## Chlorocebus sabaeus TENT4B Terminal nucleotidyltransferase 4B

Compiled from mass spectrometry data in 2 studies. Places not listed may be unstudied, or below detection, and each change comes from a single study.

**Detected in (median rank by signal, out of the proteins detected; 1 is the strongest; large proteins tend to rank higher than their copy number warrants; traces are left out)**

  Vero E6 cells (Chlorocebus sabaeus with Severe acute respiratory syndrome coronavirus 2) [no. 3700 of 6100 (1 study)]
  Vero E6 cells [no. 4000 of 6100 (1 study)]
  COS-7 cells [no. 4900 of 7900 (1 study)]